## Interaction partners of RLTPR Q575E in mouse CD4+ T cells after 10 min of pervanadate

Mice were engineered to express a One-Strep-tagged RLTPR (CARMIL2) bearing a Q575E substitution, and their expanded CD4+ T cells were treated for 10 min with pervanadate before Strep-Tactin affinity purification. Pervanadate blocks tyrosine phosphatases, producing strong, receptor-independent tyrosine phosphorylation. Untagged wild-type T cells processed in parallel are the control.

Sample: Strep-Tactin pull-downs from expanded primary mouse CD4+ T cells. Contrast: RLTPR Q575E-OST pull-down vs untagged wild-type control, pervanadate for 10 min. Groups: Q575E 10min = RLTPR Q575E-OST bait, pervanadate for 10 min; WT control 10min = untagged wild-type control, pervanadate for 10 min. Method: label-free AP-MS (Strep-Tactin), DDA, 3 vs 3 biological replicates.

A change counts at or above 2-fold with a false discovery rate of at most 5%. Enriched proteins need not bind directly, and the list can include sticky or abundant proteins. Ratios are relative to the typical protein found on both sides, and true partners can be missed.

Of 797 proteins tested, 3 were enriched.

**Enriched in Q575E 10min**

| gene | protein name | fold | same direction in |
| --- | --- | --- | --- |
| Card11 | Caspase recruitment domain-containing protein 11 | 2200× | 3/3 |
| Carmil2 | Capping protein, Arp2/3 and myosin-I linker protein 2 | 320× | 3/3 |
| Vav1 | Proto-oncogene vav | 5.4× | 3/3 |

CARD11 is strongly co-purified with the mutant bait, and the guanine nucleotide exchange factor VAV1 is modestly enriched.